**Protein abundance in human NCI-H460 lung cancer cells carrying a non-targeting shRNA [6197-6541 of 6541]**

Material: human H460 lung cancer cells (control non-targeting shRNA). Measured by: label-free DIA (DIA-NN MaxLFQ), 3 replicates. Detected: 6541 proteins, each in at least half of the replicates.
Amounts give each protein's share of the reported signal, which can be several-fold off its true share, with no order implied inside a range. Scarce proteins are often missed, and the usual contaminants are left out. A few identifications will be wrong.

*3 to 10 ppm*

| gene name | description |
| --- | --- |
| ABCB1 | ATP-dependent translocase ABCB1 |
| ABCD4 | Lysosomal cobalamin transporter ABCD4 |
| ACAD11 | Acyl-CoA dehydrogenase family member 11 |
| ACE | Angiotensin-converting enzyme |
| ACVR1 | Activin receptor type-1 |
| ADARB1 | Double-stranded RNA-specific editase 1 |
| ADAT1 | tRNA-specific adenosine deaminase 1 |
| AKAP11 | A-kinase anchor protein 11 |
| ALKBH1 | Nucleic acid dioxygenase ALKBH1 |
| AMMECR1L | AMMECR1-like protein |
| ANKRD13D | Ankyrin repeat domain-containing protein 13D |
| ANKRD39 | Ankyrin repeat domain-containing protein 39 |
| ANKRD44 | Serine/threonine-protein phosphatase 6 regulatory ankyrin repeat subunit B |
| ANTXR2 | Anthrax toxin receptor 2 |
| AP4B1 | AP-4 complex subunit beta-1 |
| AP4E1 | AP-4 complex subunit epsilon-1 |
| APBA2 | Amyloid-beta A4 precursor protein-binding family A member 2 |
| APC | Adenomatous polyposis coli protein |
| APLF | Aprataxin and PNK-like factor |
| ARHGAP15 | Rho GTPase-activating protein 15 |
| ARID4A | AT-rich interactive domain-containing protein 4A |
| ARL5B | ADP-ribosylation factor-like protein 5B |
| ARL6 | ADP-ribosylation factor-like protein 6 |
| ASB3 | Ankyrin repeat and SOCS box protein 3 |
| ATF6 | Cyclic AMP-dependent transcription factor ATF-6 alpha |
| ATP13A2 | Polyamine-transporting ATPase 13A2 |
| ATRIP | ATR-interacting protein |
| BAZ2B | Bromodomain adjacent to zinc finger domain protein 2B |
| BBS7 | BBSome complex member BBS7 |
| BDP1 | Transcription factor TFIIIB component B'' homolog |
| BHLHE40 | Class E basic helix-loop-helix protein 40 |
| BICRA | BRD4-interacting chromatin-remodeling complex-associated protein |
| BICRAL | BRD4-interacting chromatin-remodeling complex-associated protein-like |
| BLTP3B | Bridge-like lipid transfer protein family member 3B |
| BORA | Protein aurora borealis |
| BTBD1 | BTB/POZ domain-containing protein 1 |
| C18orf21 | UPF0711 protein C18orf21 |
| C1orf43 | Protein C1orf43 |
| C2orf68 | UPF0561 protein C2orf68 |
| C8orf76 | Uncharacterized protein C8orf76 |
| CASKIN2 | Caskin-2 |
| CCDC82 | Coiled-coil domain-containing protein 82 |
| CCHCR1 | Coiled-coil alpha-helical rod protein 1 |
| CCPG1 | Cell cycle progression protein 1 |
| CD320 | CD320 antigen |
| CDC42BPG | Serine/threonine-protein kinase MRCK gamma |
| CDK10 | Cyclin-dependent kinase 10 |
| CEP120 | Centrosomal protein of 120 kDa |
| CEP290 | Centrosomal protein of 290 kDa |
| CES2 | Cocaine esterase |
| CHD6 | Chromodomain-helicase-DNA-binding protein 6 |
| CHD9 | Chromodomain-helicase-DNA-binding protein 9 |
| CHFR | E3 ubiquitin-protein ligase CHFR |
| CHPF2 | Chondroitin sulfate glucuronyltransferase |
| CIC | Protein capicua homolog |
| CNNM4 | Metal transporter CNNM4 |
| CNTROB | Centrobin |
| CPAP | Centrosomal P4.1-associated protein |
| CRYBG3 | Very large A-kinase anchor protein |
| CSPP1 | Centrosome and spindle pole-associated protein 1 |
| CTCFL | Transcriptional repressor CTCFL |
| CTNNAL1 | Alpha-catulin |
| CYRIA | CYFIP-related Rac1 interactor A |
| DBF4 | Protein DBF4 homolog A |
| DCAF15 | DDB1- and CUL4-associated factor 15 |
| DCP1B | mRNA-decapping enzyme 1B |
| DCUN1D3 | DCN1-like protein 3 |
| DDX12P | Putative ATP-dependent DNA helicase DDX12 |
| DEAF1 | Deformed epidermal autoregulatory factor 1 homolog |
| DGCR2 | Integral membrane protein DGCR2/IDD |
| DGKQ | Diacylglycerol kinase theta |
| DHRS2 | Dehydrogenase/reductase SDR family member 2, mitochondrial |
| DNAJB2 | DnaJ homolog subfamily B member 2 |
| DNAJC25 | DnaJ homolog subfamily C member 25 |
| DPP8 | Dipeptidyl peptidase 8 |
| DUS4L | tRNA-dihydrouridine(20a/20b) synthase [NAD(P)+]-like |
| DYNC2I2 | Cytoplasmic dynein 2 intermediate chain 2 |
| EDEM1 | ER degradation-enhancing alpha-mannosidase-like protein 1 |
| ENTR1 | Endosome-associated-trafficking regulator 1 |
| EPHB4 | Ephrin type-B receptor 4 |
| ERO1B | ERO1-like protein beta |
| ETV3 | ETS translocation variant 3 |
| EVI5 | Ecotropic viral integration site 5 protein homolog |
| EVL | Ena/VASP-like protein |
| FAM107B | Protein FAM107B |
| FAM135A | Protein FAM135A |
| FAM185A | Protein FAM185A |
| FAM193A | Protein FAM193A |
| FBH1 | F-box DNA helicase 1 |
| FBXL17 | F-box/LRR-repeat protein 17 |
| FBXO28 | F-box only protein 28 |
| FBXO38 | F-box only protein 38 |
| FBXW2 | F-box/WD repeat-containing protein 2 |
| FKBP7 | Peptidyl-prolyl cis-trans isomerase FKBP7 |
| GGACT | Gamma-glutamylaminecyclotransferase |
| GMEB1 | Glucocorticoid modulatory element-binding protein 1 |
| GOLGA1 | Golgin subfamily A member 1 |
| GOLM2 | Protein GOLM2 |
| GON4L | GON-4-like protein |
| GOSR2 | Golgi SNAP receptor complex member 2 |
| GPRIN1 | G protein-regulated inducer of neurite outgrowth 1 |
| GRAMD4 | GRAM domain-containing protein 4 |
| GTF3A | Transcription factor IIIA |
| HCFC2 | Host cell factor 2 |
| HELB | DNA helicase B |
| HMGXB3 | HMG domain-containing protein 3 |
| HOOK1 | Protein Hook homolog 1 |
| HOOK2 | Protein Hook homolog 2 |
| HPS1 | BLOC-3 complex member HPS1 |
| ICE2 | Little elongation complex subunit 2 |
| ICOSLG | ICOS ligand |
| IFT172 | Intraflagellar transport protein 172 homolog |
| IFT20 | Intraflagellar transport protein 20 homolog |
| IFT56 | Intraflagellar transport protein 56 |
| IGSF3 | Immunoglobulin superfamily member 3 |
| IGSF8 | Immunoglobulin superfamily member 8 |
| IKZF3 | Zinc finger protein Aiolos |
| IKZF5 | Zinc finger protein Pegasus |
| INHBE | Inhibin beta E chain |
| ISG20 | Interferon-stimulated gene 20 kDa protein |
| ITGB1BP1 | Integrin beta-1-binding protein 1 |
| JADE1 | Protein Jade-1 |
| JAG2 | Protein jagged-2 |
| KANK2 | KN motif and ankyrin repeat domain-containing protein 2 |
| KATNAL1 | Katanin p60 ATPase-containing subunit A-like 1 |
| KCTD9 | BTB/POZ domain-containing protein KCTD9 |
| KDM6B | Lysine-specific demethylase 6B |
| KIAA1586 | E3 SUMO-protein ligase KIAA1586 |
| KIF1C | Kinesin-like protein KIF1C |
| KIF21B | Kinesin-like protein KIF21B |
| KIFC3 | Kinesin-like protein KIFC3 |
| KPTN | KICSTOR complex protein kaptin |
| LAGE3 | EKC/KEOPS complex subunit LAGE3 |
| LGMN | Legumain |
| LLGL2 | LLGL scribble cell polarity complex component 2 |
| LRR1 | Leucine-rich repeat protein 1 |
| LZTS2 | Leucine zipper putative tumor suppressor 2 |
| MAP4K5 | Mitogen-activated protein kinase kinase kinase kinase 5 |
| MARCHF7 | E3 ubiquitin-protein ligase MARCHF7 |
| MBOAT1 | Membrane-bound glycerophospholipid O-acyltransferase 1 |
| MCPH1 | Microcephalin |
| MED9 | Mediator of RNA polymerase II transcription subunit 9 |
| MEX3D | RNA-binding protein MEX3D |
| MIB2 | E3 ubiquitin-protein ligase MIB2 |
| MIIP | Migration and invasion-inhibitory protein |
| MLKL | Mixed lineage kinase domain-like protein |
| MLLT6 | Protein AF-17 |
| MON1A | Vacuolar fusion protein MON1 homolog A |
| MPLKIP | M-phase-specific PLK1-interacting protein |
| MRNIP | MRN complex-interacting protein |
| MROH1 | Maestro heat-like repeat-containing protein family member 1 |
| MSL2 | E3 ubiquitin-protein ligase MSL2 |
| MSRA | Mitochondrial peptide methionine sulfoxide reductase |
| MTFMT | Methionyl-tRNA formyltransferase, mitochondrial |
| MTNAP1 | Mitochondrial nucleoid-associated protein 1 |
| MTRF1L | Peptide chain release factor 1-like, mitochondrial |
| MYLK3 | Myosin light chain kinase 3 |
| NAAA | N-acylethanolamine-hydrolyzing acid amidase |
| NAB1 | NGFI-A-binding protein 1 |
| NAP1L5 | Nucleosome assembly protein 1-like 5 |
| NEFH | Neurofilament heavy polypeptide |
| NEIL3 | Endonuclease 8-like 3 |
| NEU3 | Sialidase-3 |
| NFIL3 | Nuclear factor interleukin-3-regulated protein |
| NOTCH1 | Neurogenic locus notch homolog protein 1 |
| NR2C1 | Nuclear receptor subfamily 2 group C member 1 |
| OSBPL7 | Oxysterol-binding protein-related protein 7 |
| OSTF1 | Osteoclast-stimulating factor 1 |
| OTUD3 | OTU domain-containing protein 3 |
| PAAT | ATPase PAAT |
| PACSIN1 | Protein kinase C and casein kinase substrate in neurons protein 1 |
| PAN3 | PAN2-PAN3 deadenylation complex subunit PAN3 |
| PASK | PAS domain-containing serine/threonine-protein kinase |
| PDZD8 | PDZ domain-containing protein 8 |
| PEX7 | Peroxisomal targeting signal 2 receptor |
| PHETA1 | Sesquipedalian-1 |
| PHLDB3 | Pleckstrin homology-like domain family B member 3 |
| PHLPP1 | PH domain leucine-rich repeat-containing protein phosphatase 1 |
| PIAS3 | E3 SUMO-protein ligase PIAS3 |
| PIGQ | Phosphatidylinositol N-acetylglucosaminyltransferase subunit Q |
| PLD6 | Mitochondrial cardiolipin hydrolase |
| PLEKHA1 | Pleckstrin homology domain-containing family A member 1 |
| PLEKHB2 | Pleckstrin homology domain-containing family B member 2 |
| PLEKHJ1 | Pleckstrin homology domain-containing family J member 1 |
| PMM1 | Phosphomannomutase 1 |
| PNPLA4 | Patatin-like phospholipase domain-containing protein 4 |
| POLL | DNA polymerase lambda |
| PPP1R35 | Protein phosphatase 1 regulatory subunit 35 |
| PPTC7 | Protein phosphatase PTC7 homolog |
| PRDM15 | PR domain zinc finger protein 15 |
| PRKD3 | Serine/threonine-protein kinase D3 |
| PRR14L | Protein PRR14L |
| PRSS8 | Prostasin |
| PTPDC1 | Protein tyrosine phosphatase domain-containing protein 1 |
| PTS | 6-pyruvoyl tetrahydrobiopterin synthase |
| PXN | Paxillin |
| R3HCC1 | R3H and coiled-coil domain-containing protein 1 |
| R3HCC1L | Coiled-coil domain-containing protein R3HCC1L |
| RAB11FIP5 | Rab11 family-interacting protein 5 |
| RAD51AP1 | RAD51-associated protein 1 |
| RAD51B | DNA repair protein RAD51 homolog 2 |
| RAD54B | DNA repair and recombination protein RAD54B |
| RANBP6 | Ran-binding protein 6 |
| RESF1 | Retroelement silencing factor 1 |
| REST | RE1-silencing transcription factor |
| RGP1 | RAB6A-GEF complex partner protein 2 |
| RMI1 | RecQ-mediated genome instability protein 1 |
| RNF138 | E3 ubiquitin-protein ligase RNF138 |
| RPP40 | Ribonuclease P protein subunit p40 |
| RPS6KA5 | Ribosomal protein S6 kinase alpha-5 |
| RUBCN | Run domain Beclin-1-interacting and cysteine-rich domain-containing protein |
| SAV1 | Protein salvador homolog 1 |
| SEL1L3 | Protein sel-1 homolog 3 |
| SEPHS2 | Selenide, water dikinase 2 |
| SERGEF | Secretion-regulating guanine nucleotide exchange factor |
| SETD5 | Histone-lysine N-methyltransferase SETD5 |
| SFMBT2 | Scm-like with four MBT domains protein 2 |
| SGPP1 | Sphingosine-1-phosphate phosphatase 1 |
| SIAH1 | E3 ubiquitin-protein ligase SIAH1 |
| SIPA1L1 | Signal-induced proliferation-associated 1-like protein 1 |
| SKIL | Ski-like protein |
| SNX14 | Sorting nexin-14 |
| SNX33 | Sorting nexin-33 |
| SORBS3 | Vinexin |
| SOX5 | Transcription factor SOX-5 |
| SP140L | Nuclear body protein SP140-like protein |
| SPARC | SPARC |
| SPICE1 | Spindle and centriole-associated protein 1 |
| SREBF1 | Sterol regulatory element-binding protein 1 |
| ST6GAL1 | Beta-galactoside alpha-2,6-sialyltransferase 1 |
| STARD8 | StAR-related lipid transfer protein 8 |
| STIL | SCL-interrupting locus protein |
| STK40 | Serine/threonine-protein kinase 40 |
| STRIP2 | Striatin-interacting protein 2 |
| SUV39H2 | Histone-lysine N-methyltransferase SUV39H2 |
| SYNE3 | Nesprin-3 |
| SYTL4 | Synaptotagmin-like protein 4 |
| SZT2 | KICSTOR complex protein SZT2 |
| TAF1A | TATA box-binding protein-associated factor RNA polymerase I subunit A |
| TAFAZZIN | Tafazzin |
| TBC1D31 | TBC1 domain family member 31 |
| TBX1 | T-box transcription factor TBX1 |
| TCIRG1 | V-type proton ATPase 116 kDa subunit a 3 |
| TCP11L1 | T-complex protein 11-like protein 1 |
| TCP11L2 | T-complex protein 11-like protein 2 |
| TECPR1 | Tectonin beta-propeller repeat-containing protein 1 |
| TERF1 | Telomeric repeat-binding factor 1 |
| TFPT | TCF3 fusion partner |
| TMCO6 | Transmembrane and coiled-coil domain-containing protein 6 |
| TMED3 | Transmembrane emp24 domain-containing protein 3 |
| TMOD2 | Tropomodulin-2 |
| TMPPE | Transmembrane protein with metallophosphoesterase domain |
| TMUB2 | Transmembrane and ubiquitin-like domain-containing protein 2 |
| TNIP2 | TNFAIP3-interacting protein 2 |
| TNRC18 | Trinucleotide repeat-containing gene 18 protein |
| TP73 | Tumor protein p73 |
| TPCN1 | Two pore channel protein 1 |
| TRAF7 | E3 ubiquitin-protein ligase TRAF7 |
| TRANK1 | TPR and ankyrin repeat-containing protein 1 |
| TRIM6 | Tripartite motif-containing protein 6 |
| TRMT10A | tRNA methyltransferase 10 homolog A |
| TRPM4 | Transient receptor potential cation channel subfamily M member 4 |
| TRPM7 | Transient receptor potential cation channel subfamily M member 7 |
| TTC31 | Tetratricopeptide repeat protein 31 |
| TTC33 | Tetratricopeptide repeat protein 33 |
| TTC7A | Tetratricopeptide repeat protein 7A |
| TUBB3 | Tubulin beta-3 chain |
| TWSG1 | Twisted gastrulation protein homolog 1 |
| TYW5 | tRNA wybutosine-synthesizing protein 5 |
| UBXN2B | UBX domain-containing protein 2B |
| UGGT2 | UDP-glucose:glycoprotein glucosyltransferase 2 |
| ULK1 | Serine/threonine-protein kinase ULK1 |
| ULK3 | Serine/threonine-protein kinase ULK3 |
| USP46 | Ubiquitin carboxyl-terminal hydrolase 46 |
| USP6NL | USP6 N-terminal-like protein |
| UXS1 | UDP-glucuronic acid decarboxylase 1 |
| UXT | Protein UXT |
| WHR1 | Winged helix repair factor 1 |
| WIPF3 | WAS/WASL-interacting protein family member 3 |
| WNK2 | Serine/threonine-protein kinase WNK2 |
| YAE1 | Protein YAE1 homolog |
| YEATS2 | YEATS domain-containing protein 2 |
| YIPF2 | Protein YIPF2 |
| ZBTB10 | Zinc finger and BTB domain-containing protein 10 |
| ZBTB17 | Zinc finger and BTB domain-containing protein 17 |
| ZBTB43 | Zinc finger and BTB domain-containing protein 43 |
| ZBTB5 | Zinc finger and BTB domain-containing protein 5 |
| ZCCHC4 | rRNA N(6)-adenosine-methyltransferase ZCCHC4 |
| ZEB1 | Zinc finger E-box-binding homeobox 1 |
| ZFP64 | Zinc finger protein 64 |
| ZFYVE9 | Zinc finger FYVE domain-containing protein 9 |
| ZKSCAN4 | Zinc finger protein with KRAB and SCAN domains 4 |
| ZMAT5 | Zinc finger matrin-type protein 5 |
| ZNF106 | Zinc finger protein 106 |
| ZNF143 | Zinc finger protein 143 |
| ZNF217 | Zinc finger protein 217 |
| ZNF276 | Zinc finger protein 276 |
| ZNF335 | Zinc finger protein 335 |
| ZNF417 | Zinc finger protein 417 |
| ZNF639 | Zinc finger protein 639 |
| ZNF670 | Zinc finger protein 670 |
| ZNF696 | Zinc finger protein 696 |
| ZNF708 | Zinc finger protein 708 |
| ZNF8 | Zinc finger protein 8 |
| ZNF845 | Zinc finger protein 845 |
| ZRSR2P1/ZRSR2 | U2 small nuclear ribonucleoprotein auxiliary factor 35 kDa subunit-related protein 1 |
| ZZZ3 | ZZ-type zinc finger-containing protein 3 |

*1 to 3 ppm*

| gene name | name |
| --- | --- |
| AGGF1 | Angiogenic factor with G patch and FHA domains 1 |
| AHDC1 | Transcription factor Gibbin |
| ANKS3 | Ankyrin repeat and SAM domain-containing protein 3 |
| BRCA2 | Breast cancer type 2 susceptibility protein |
| C5orf34 | Uncharacterized protein C5orf34 |
| CDKN1B | Cyclin-dependent kinase inhibitor 1B |
| EDRF1 | Erythroid differentiation-related factor 1 |
| EEF2KMT | Protein-lysine N-methyltransferase EEF2KMT |
| FAM117B | Protein FAM117B |
| FAM241B | Protein FAM241B |
| GKAP1 | G kinase-anchoring protein 1 |
| GNG12 | Guanine nucleotide-binding protein G(I)/G(S)/G(O) subunit gamma-12 |
| GRTP1 | Growth hormone-regulated TBC protein 1 |
| HACE1 | E3 ubiquitin-protein ligase HACE1 |
| HES1 | Transcription factor HES-1 |
| HSPA1L | Heat shock 70 kDa protein 1-like |
| ICE1 | Little elongation complex subunit 1 |
| IFT140 | Intraflagellar transport protein 140 homolog |
| IFT81 | Intraflagellar transport protein 81 homolog |
| ITFG1 | T-cell immunomodulatory protein |
| KBTBD4 | Kelch repeat and BTB domain-containing protein 4 |
| KIZ | Centrosomal protein kizuna |
| LIMK1 | LIM domain kinase 1 |
| MAP3K3 | Mitogen-activated protein kinase kinase kinase 3 |
| MTERF1 | Transcription termination factor 1, mitochondrial |
| POLR3GL | DNA-directed RNA polymerase III subunit RPC7-like |
| PPP1R12B | Protein phosphatase 1 regulatory subunit 12B |
| RNF146 | E3 ubiquitin-protein ligase RNF146 |
| SETD6 | N-lysine methyltransferase SETD6 |
| SHB | SH2 domain-containing adapter protein B |
| SIMC1 | SUMO-interacting motif-containing protein 1 |
| SLX4 | Structure-specific endonuclease subunit SLX4 |
| THAP4 | Peroxynitrite isomerase THAP4 |
| TRAF3 | TNF receptor-associated factor 3 |
| WDR19 | WD repeat-containing protein 19 |
| ZNF182 | Zinc finger protein 182 |
| ZNF431 | Zinc finger protein 431 |
| ZNF646 | Zinc finger protein 646 |